== Homo sapiens GLYATL1 – Glycine N-acyltransferase-like protein 1 ==

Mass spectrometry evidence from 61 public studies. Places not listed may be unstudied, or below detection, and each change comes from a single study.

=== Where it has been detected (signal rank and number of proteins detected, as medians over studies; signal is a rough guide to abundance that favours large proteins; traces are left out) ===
kidney cortex; #570 of 4600 (2 studies, 410 to 730)
kidney tubulointerstitium; #720 of 6800 (1 study)
primary hepatocytes; #850 of 4900 (3 studies, 720 to 890)
hepatocyte spheroids; #850 of 3100 (2 studies, 620 to 1100)
liver; #1100 of 4700 (19 studies, middle half 840 to 1500)
kidney; #870 of 3000 (9 studies, middle half 760 to 1100)
hepatocytes; #990 of 3500 (7 studies, 870 to 1600)
kidney tubules; #1400 of 5000 (1 study)
tubulointerstitium; #770 of 1300 (1 study)
liver spheroids; #860 of 1500 (1 study)
2-cell embryo; #1900 of 6100 (1 study)
LNCaP cells; #2000 of 6100 (6 studies, 1200 to 3700)
prostate tumor orthograft (Homo sapiens with Mus musculus); #1900 of 3000 (1 study)
22Rv1 cells; #2900 of 6000 (2 studies, 2500 to 3300)
germinal vesicle oocytes; #3200 of 6000 (1 study)
metastatic pancreatic ductal adenocarcinoma tumor; #3700 of 7000 (1 study)
liver metastasis; #3900 of 7000 (1 study)

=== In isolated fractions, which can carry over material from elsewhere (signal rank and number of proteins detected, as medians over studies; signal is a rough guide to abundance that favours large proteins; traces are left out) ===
kidney tubulointerstitium, extracellular matrix-enriched fraction; #280 of 1500 (1 study)
liver, low-speed pellet; #770 of 3600 (1 study)

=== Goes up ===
hepatocellular carcinoma vs intrahepatic cholangiocarcinoma on normal liver, in fresh-frozen tumour tissue from patients with liver or bile duct cancers: 12-fold (n=6)
apalutamide-resistant vs parental, in human LNCaP prostate cancer cells grown in 2D culture: 2.7-fold (n=3)
apalutamide-resistant vs parental, in human LNCaP prostate cancer cells grown as 3D organoids in matrix: 2.2-fold (n=4)
long-term estrogen-deprived (LTED) cells in their own estrogen-free medium vs parental cells in normal medium, in human MCF7 breast cancer cells: quantified only in LTED (n=3)
long-term estrogen deprivation vs parental regular medium, in human MCF7 breast cancer cells: 6.6-fold (n=3)

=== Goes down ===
chromophobe renal cell carcinoma tumour vs adjacent healthy kidney tissue, in adjacent non-tumour kidney tissue from patients with chromophobe renal cell carcinoma: quantified only in healthy kidney (n=10)
hepatocellular carcinoma tumor vs adjacent non-tumor tissue, in liver tissue from patients with hepatocellular carcinoma: 5.3-fold (n=124)
hepatocellular carcinoma tumor vs matched adjacent non-tumor tissue, in liver tissue of hepatocellular carcinoma patients: 4.3-fold (n=8)
lymphocyte-rich hepatocellular carcinoma vs adjacent normal tissue, in formalin-fixed paraffin-embedded liver tissue from patients with hepatocellular carcinoma: 2.4-fold (n=13)
hepatocellular carcinoma tumor vs adjacent non-tumorous liver, in immune cell-depleted cell pellets (tumor, hepatocyte and stromal cells) from liver tissue of patients with hepatocellular carcinoma: 3.8-fold (n=29)
severe alcohol-related hepatitis vs healthy liver, in RIPA-soluble protein fraction of human liver tissue: 3-fold (n=11)
alcohol-related cirrhosis vs healthy liver, in RIPA-soluble protein fraction of human liver tissue: 2.2-fold (n=11)

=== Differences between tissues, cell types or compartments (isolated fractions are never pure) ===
hepatic stellate cells vs hepatocytes, in Homo sapiens: quantified only in Hepatocytes (n=3)
liver sinusoidal endothelial cells vs hepatocytes, in Homo sapiens: quantified only in Hepatocytes (n=3)